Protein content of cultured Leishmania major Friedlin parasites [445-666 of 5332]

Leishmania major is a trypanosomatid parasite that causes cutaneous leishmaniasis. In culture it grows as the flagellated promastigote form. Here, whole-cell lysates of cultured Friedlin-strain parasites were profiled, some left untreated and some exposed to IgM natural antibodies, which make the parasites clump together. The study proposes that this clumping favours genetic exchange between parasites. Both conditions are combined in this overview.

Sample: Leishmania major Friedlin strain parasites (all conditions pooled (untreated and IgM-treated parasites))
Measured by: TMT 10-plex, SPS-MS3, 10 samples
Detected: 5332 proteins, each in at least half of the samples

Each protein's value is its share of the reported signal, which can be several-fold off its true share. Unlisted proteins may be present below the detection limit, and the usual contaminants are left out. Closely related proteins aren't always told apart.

acyl-CoA dehydrogenase, putative (LmjF.35.2730): 0.053%; proteasome subunit alpha type-5, putative (LmjF.21.1830): 0.053%; small myristoylated protein-1 (LmjF.20.1310): 0.053%; Mitochondrial import receptor subunit ATOM46, putative (LmjF.28.0930): 0.052%; proteasome regulatory non-ATPase subunit 6, putative (LmjF.02.0370): 0.052%; hypothetical protein SCD6.10 (LmjF.25.0540): 0.052%; short chain dehydrogenase, putative (LmjF.35.1220): 0.052%; cytoskeleton associated protein, putative (LmjF.22.0730): 0.052%; Mitochondrial outer membrane protein porin, putative (LmjF.02.0460): 0.052%; kinesin K39, putative (LmjF.14.1120): 0.052%; Coiled-coil and C2 domain-containing protein (LmjF.34.2540): 0.051%; vacuolar-type Ca2+-ATPase, putative (LmjF.07.0630): 0.051%; nuclear RNA binding domain (LmjF.32.0750): 0.051%; 60S acidic ribosomal protein P2, putative (LmjF.30.3730): 0.051%; Eukaryotic translation initiation factor 4E-3 (LmjF.28.2500): 0.051%; Hsp70 protein/TPR repeat, putative (LmjF.29.1240): 0.051%; Putative Phosphatase/Protein of unknown function DUF89, putative (LmjF.06.0620): 0.051%; 26S protease regulatory subunit, putative (LmjF.03.0540): 0.051%.
p1/s1 nuclease (LmjF.30.1500): 0.05%; glucose transporter 2 (LmjF.36.6290): 0.05%; small GTP-binding protein Rab11, putative (LmjF.10.0910): 0.05%; hypothetical protein, conserved (LmjF.35.1830): 0.05%; 40S ribosomal protein S33, putative (LmjF.26.1640): 0.05%; Small ribosomal subunit protein eS1 (LmjF.35.0400): 0.05%; Pumilio homology domain family member 8 (LmjF.25.2360): 0.05%; hypothetical protein, conserved (LmjF.35.3370): 0.05%; Tetratricopeptide repeat, putative (LmjF.04.0420): 0.05%; receptor-type adenylate cyclase b (LmjF.17.0237): 0.05%; hypothetical protein, conserved (LmjF.29.1870): 0.05%; proteasome regulatory non-ATP-ase subunit 5, putative (LmjF.21.0760): 0.049%; proteasome alpha 7 subunit, putative (LmjF.11.0240): 0.049%; hypothetical protein, unknown function (LmjF.02.0550): 0.049%; Flagellum attachment zone protein 3 (LmjF.09.0520): 0.049%; kinesin, putative (LmjF.21.1040): 0.049%; acyl-coenzyme a dehydrogenase, putative (LmjF.06.0880): 0.049%; DnaJ protein, putative (LmjF.21.0490): 0.049%.
ascorbate peroxidase (LmjF.34.0070): 0.049%; mitogen-activated protein kinase kinase kinase, putative (LmjF.19.0150): 0.049%; hypothetical protein, conserved (LmjF.15.0690): 0.049%; short chain dehydrogenase, putative (LmjF.35.1230): 0.049%; conserved protein (LmjF.01.0460): 0.049%; kinetoplastid-specific phospho-protein phosphatase, putative (LmjF.05.0100): 0.048%; folate/biopterin transporter, putative (LmjF.10.0380): 0.048%; amidinotransferase, putative (LmjF.34.3470): 0.048%; Flagellum attachment zone protein 2 (LmjF.12.1120): 0.048%; cAMP response protein, putative (LmjF.25.1460): 0.048%; glycerol kinase, glycosomal, putative (LmjF.35.3080): 0.048%; 40S ribosomal protein S5 (LmjF.11.0970): 0.048%; succinyl-coa:3-ketoacid-coenzyme a transferase- like protein (LmjF.30.1940): 0.048%; proteasome regulatory non-ATP-ase subunit 2, putative (LmjF.28.1730): 0.048%; ATP-dependent RNA helicase FAL1, putative (LmjF.28.1530): 0.048%; fructose-1,6-bisphosphatase (LmjF.04.1160): 0.048%; ubiquinol-cytochrome c reductase complex 14kD subunit, putative (LmjF.35.0100): 0.048%; transcription factor-like protein (LmjF.29.0020): 0.048%.
hypothetical protein, conserved (LmjF.29.1470): 0.048%; transcription factor BTF3, putative (LmjF.36.3770): 0.048%; Serine/threonine-protein kinase NEK17, putative (LmjF.36.1520): 0.048%; protein mkt1, putative (LmjF.30.3430): 0.048%; ankyrin/TPR repeat protein (LmjF.24.0140): 0.047%; arginine N-methyltransferase, putative (LmjF.03.0600): 0.047%; Calmodulin-binding, putative (LmjF.24.0100): 0.047%; udp-glc 4-epimerase, putative (LmjF.33.2300): 0.047%; ribulose-5-phosphate 3-epimerase, putative (LmjF.33.1570): 0.047%; nucleolar GTP-binding protein, putative (LmjF.33.1870): 0.047%; outer dynein arm docking complex, putative (LmjF.32.2900): 0.047%; coatomer beta subunit, putative (LmjF.20.1350): 0.047%; 60S ribosomal protein L23a, putative (LmjF.06.0580): 0.047%; hypothetical protein, conserved (LmjF.29.1000): 0.047%; kinesin, putative (LmjF.30.0350): 0.047%; ATP-dependent protease ATPase subunit HslU1, putative (LmjF.15.0090): 0.047%; glutathione-S-transferase/glutaredoxin, putative (LmjF.14.1480): 0.047%; glycosomal membrane like protein (LmjF.24.0150): 0.047%.
ATP-dependent RNA helicase, putative (LmjF.31.0250): 0.047%; peptide methionine sulfoxide reductase-like (LmjF.07.1140): 0.047%; Ankyrin repeats (3 copies), putative (LmjF.29.1100): 0.047%; small myristoylated protein-3, putative (LmjF.14.0850): 0.046%; hypothetical protein, conserved (LmjF.36.3090): 0.046%; cytochrome c, putative (LmjF.16.1320): 0.046%; ribosomal protein S29, putative (LmjF.28.2460): 0.046%; hypothetical protein, conserved (LmjF.09.1510): 0.046%; nucleolar RNA binding protein, putative (LmjF.15.1380): 0.046%; flagellar pocket cytoskeletal protein bilbo1 (LmjF.09.0100): 0.046%; protein kinase A regulatory subunit (LmjF.13.0160): 0.046%; Mitochondrial-processing peptidase subunit alpha (LmjF.33.2610): 0.046%; ATP-dependent RNA helicase, putative (LmjF.36.3000): 0.046%; eukaryotic translation initiation factor 3 subunit l (LmjF.36.0250): 0.046%; hypothetical protein, conserved (LmjF.08.0420): 0.046%; hypothetical protein, conserved (LmjF.07.0930): 0.046%; amidohydrolase, putative (LmjF.31.1130): 0.046%; RNA-binding protein-like protein (LmjF.10.1030): 0.046%.
importin beta-1 subunit, putative (LmjF.34.0490): 0.046%; flagellar attachment zone protein, putative (LmjF.34.0690): 0.046%; oligosaccharyl transferase-like protein (LmjF.35.1140): 0.045%; translation initiation factor IF-2, putative (LmjF.33.2740): 0.045%; Protein of unknown function (DUF1620), putative (LmjF.34.4130): 0.045%; cytochrome c oxidase subunit V, putative (LmjF.26.1710): 0.045%; methylcrotonoyl-coa carboxylase biotinylated subunitprotein-like protein (LmjF.31.3130): 0.045%; proteasome beta 2 subunit, putative (LmjF.35.3840): 0.045%; NAK family pseudokinase, putative (LmjF.15.0770): 0.045%; long-chain-fatty-acid-CoA ligase, putative (LmjF.01.0520): 0.045%; hypothetical protein, conserved (LmjF.30.0090): 0.045%; methyltransferase domain containing protein, putative (LmjF.26.2000): 0.045%; hypothetical protein, conserved (LmjF.35.4550): 0.045%; intraflagellar transport protein 122, putative (LmjF.36.1000): 0.045%; ATP synthase, putative (LmjF.36.3100): 0.045%; flagellar protofilament ribbon protein-like protein (LmjF.10.1190): 0.045%; Sucrase/ferredoxin-like, putative (LmjF.36.6180): 0.045%; hypothetical protein, conserved (LmjF.29.0270): 0.045%.
Dynein intermediate chain, axonemal (LmjF.32.1060): 0.045%; Nodulin-like, putative (LmjF.29.1500): 0.045%; 40S ribosomal protein S15A, putative (LmjF.29.1800): 0.044%; 60S ribosomal protein L12, putative (LmjF.35.2190): 0.044%; hypothetical protein, conserved (LmjF.19.0520): 0.044%; serine peptidase, Clan SC, Family S9B (LmjF.36.2420): 0.044%; eukaryotic translation initiation factor 3 subunit i (LmjF.36.3880): 0.044%; hypothetical protein, conserved (LmjF.36.6030): 0.044%; oxidoreductase, putative (LmjF.36.4170): 0.044%; transmembrane/endomembrane-like protein (LmjF.34.3660): 0.044%; hypothetical protein, conserved (LmjF.32.2150): 0.044%; 60S ribosomal protein L30 (LmjF.35.0240): 0.044%; intraflagellar transport protein 80, putative (LmjF.19.0330): 0.043%; kinesin, putative (LmjF.35.2090): 0.043%; 40S ribosomal protein S15, putative (LmjF.22.0460): 0.043%; aspartate--ammonia ligase, putative (LmjF.26.0830): 0.043%; Lsm12 protein, putative (LmjF.35.5290): 0.043%; hypothetical protein, conserved (LmjF.11.0260): 0.043%.
phosphomevalonate kinase protein, putative (LmjF.15.1460): 0.043%; cysteine synthase (LmjF.36.3590): 0.043%; calcium/calmodulin-dependent protein kinase, putative (LmjF.35.1050): 0.043%; d-isomer specific 2-hydroxyacid dehydrogenase- like protein (LmjF.34.1410): 0.043%; 40S ribosomal protein S16, putative (LmjF.26.0890): 0.043%; 170 kDa glucose-regulated protein, putative (LmjF.35.4710): 0.043%; sodium stibogluconate resistance protein, putative (LmjF.31.0920): 0.043%; glycerol-3-phosphate dehydrogenase (FAD-dependent), mitochondrial (LmjF.28.0240): 0.043%; Suppressor of G2 allele of SKP1, putative (LmjF.20.1640): 0.043%; small myristoylated protein 4, putative (LmjF.20.1280): 0.043%; Phosphatidylinositol 4-phosphate 5-kinase, putative (LmjF.05.1080): 0.043%; ATP-binding cassette sub-family F member 1, putative (LmjF.33.0310): 0.043%; DNA topoisomerase IB, large subunit (LmjF.34.3440): 0.043%; glutamine synthetase, putative (LmjF.06.0370): 0.042%; Dpy-30 motif containing protein, putative (LmjF.08.0960): 0.042%; ribokinase (LmjF.27.0420): 0.042%; ribonuclease inhibitor-like protein (LmjF.29.2810): 0.042%; eukaryotic translation initiation factor 4 gamma 3 (LmjF.16.1600): 0.042%.
metallo-peptidase, Clan ME, Family M16C (LmjF.07.0100): 0.042%; Nucleolar protein 89, putative (LmjF.11.0410): 0.042%; tc40 antigen-like (LmjF.14.0930): 0.042%; hypothetical protein, conserved (LmjF.36.5130): 0.042%; Symplekin tight junction protein C terminal, putative (LmjF.31.2350): 0.042%; Proline dehydrogenase, mitochondrial (LmjF.26.1610): 0.042%; hypothetical protein, conserved (LmjF.06.0270): 0.042%; Dynein intermediate chain 1, axonemal (LmjF.24.0280): 0.042%; vesicular-fusion protein nsf, putative (LmjF.20.0810): 0.042%; tryptophanyl-tRNA synthetase, putative (LmjF.29.0060): 0.041%; hypothetical protein, unknown function (LmjF.30.2330): 0.041%; OSM3-like kinesin, putative (LmjF.32.0680): 0.041%; hypothetical protein, conserved (LmjF.27.2170): 0.041%; carboxypeptidase, putative (LmjF.14.0180): 0.041%; C2 domain in Dock180 and Zizimin proteins, putative (LmjF.29.0110): 0.041%; Flagellar Member 5 (LmjF.35.2400): 0.041%; paraflagellar rod protein 5, putative (LmjF.27.1850): 0.041%; hypothetical protein, conserved (LmjF.29.1170): 0.041%.
isopentenyl-diphosphate delta-isomerase (type II), putative (LmjF.35.5330): 0.041%; myosin XXI, putative (LmjF.32.3870): 0.041%; ubiquitin carboxyl-terminal hydrolase, putative (LmjF.31.0140): 0.04%; cytochrome-b5 reductase, putative (LmjF.15.0050): 0.04%; beta prime cop protein, putative (LmjF.33.3210): 0.04%; LETM1 and EF-hand domain-containing protein 1, putative (LmjF.29.0920): 0.04%; hypothetical protein, conserved (LmjF.18.0300): 0.04%; N-myristoyl transferase, putative (LmjF.32.0080): 0.04%; hypothetical protein, conserved (LmjF.13.0880): 0.04%; enolase-phosphatase e1-like (LmjF.36.5910): 0.04%; ABC transport system ATP-binding protein, putative (LmjF.19.0800): 0.04%; sphingosine 1-phosphate lyase (LmjF.30.2350): 0.04%; proteasome regulatory non-ATP-ase subunit, putative (LmjF.32.2820): 0.04%; hypothetical protein, conserved (LmjF.26.1100): 0.04%; glyoxalase II, putative (LmjF.12.0220): 0.039%; Putative intraflagellar transport protein B2 (LmjF.29.0150): 0.039%; DNAJ domain protein, putative (LmjF.24.0520): 0.039%; Tumour suppressor, Mitostatin, putative (LmjF.10.1150): 0.039%.
Present in the outer mitochondrial membrane proteome 24 (LmjF.29.2630): 0.039%; hypothetical protein, conserved (LmjF.16.1550): 0.039%; cytochrome oxidase subunit IX, putative (LmjF.36.6995): 0.039%; Flagellar radial spoke protein 4/6 (LmjF.13.0430): 0.039%; Repeat of unknown function (DUF1126), putative (LmjF.08.1120): 0.039%; UDP-galactopyranose mutase (LmjF.18.0200): 0.038%; intraflagellar transport protein 52 (LmjF.19.0320): 0.038%; 40S ribosomal protein S23, putative (LmjF.21.1070): 0.038%; intraflagellar transport protein 140, putative (LmjF.32.0310): 0.038%; nucleosome assembly protein, putative (LmjF.19.0440): 0.038%; calcium motive p-type ATPase, putative (LmjF.35.2080): 0.038%; Amastin surface glycoprotein, putative (LmjF.14.0490): 0.038%; hypothetical protein, conserved (LmjF.22.0180): 0.038%; TPR repeat, putative (LmjF.29.0320): 0.038%; cytochrome b5-like Heme/Steroid binding domain containing protein, putative (LmjF.34.3050): 0.038%; Noc2p family, putative (LmjF.18.1610): 0.038%; UMP/CMP kinase, putative (LmjF.04.0960): 0.038%; HEAT repeats, putative (LmjF.18.0700): 0.038%.
V-type proton ATPase subunit a, putative (LmjF.23.1510): 0.038%; hypothetical protein, conserved (LmjF.26.1310): 0.038%; tyrosine aminotransferase (LmjF.36.2360): 0.038%; hypothetical protein, conserved (LmjF.13.1110): 0.038%; glycosyltransferase (GlcNAc), putative (LmjF.17.1020): 0.038%; FtsJ cell division protein, putative (LmjF.27.1980): 0.038%; isocitrate dehydrogenase, putative (LmjF.33.2550): 0.038%; GMP synthase (LmjF.22.0110): 0.038%; phosphatase 2C, putative (LmjF.30.0380): 0.038%; branched-chain amino acid aminotransferase, putative (LmjF.27.2030): 0.038%; 40S ribosomal protein S10, putative (LmjF.36.0990): 0.037%; p450 reductase, putative (LmjF.28.1240): 0.037%; histone H4 (LmjF.06.0010): 0.037%; cytochrome c1, heme protein, mitochondrial, putative (LmjF.07.0060): 0.037%; protein transport protein SEC31, putative (LmjF.11.1160): 0.037%; NAD dependent epimerase/dehydratase family, putative (LmjF.34.3190): 0.037%; alanine aminotransferase (LmjF.12.0630): 0.037%; Kinesin-13 5, putative (LmjF.13.1610): 0.037%.
monothiol glutaredoxin, putative (LmjF.35.1250): 0.037%; pdz domain containing protein, putative (LmjF.30.0660): 0.037%; vacuolar ATP synthase subunit c, putative (LmjF.18.0560): 0.037%; General negative regulator of transcription subunit 5 (LmjF.25.1840): 0.037%; Vacuolar proton pump subunit B, putative (LmjF.28.2430): 0.037%; NADH-cytochrome b5 reductase, putative (LmjF.22.0780): 0.037%.